# Azathioprine versus no drug in spent medium of a Veillonella parvula SKV38 xdh mutant, positive-mode HILIC

Veillonella parvula is a gut anaerobe linked to inflammatory bowel disease. An insertion mutant in xdh, the gene for xanthine dehydrogenase, was grown in a complex yeast extract and casitone medium with nitrate, with or without 20 µM azathioprine. Xanthine dehydrogenase oxidizes hypoxanthine to xanthine and xanthine to uric acid. Azathioprine is a thiopurine prodrug for IBD that is converted to 6-mercaptopurine; spent medium was profiled by positive-mode HILIC LC-MS.

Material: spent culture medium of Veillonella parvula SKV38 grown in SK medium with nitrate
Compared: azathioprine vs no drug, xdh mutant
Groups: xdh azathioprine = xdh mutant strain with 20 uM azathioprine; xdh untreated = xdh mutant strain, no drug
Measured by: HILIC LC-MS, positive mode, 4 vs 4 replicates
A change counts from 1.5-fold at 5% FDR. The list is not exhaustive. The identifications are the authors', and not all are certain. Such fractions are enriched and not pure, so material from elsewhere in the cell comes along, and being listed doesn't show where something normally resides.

Of 137 compounds compared, 2 were higher and none lower in “xdh azathioprine” than in “xdh untreated”.

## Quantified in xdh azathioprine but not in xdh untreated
6-Mercaptopurine	4/4 replicates
Azathioprine	4/4 replicates

Azathioprine and 6-mercaptopurine set treated medium apart.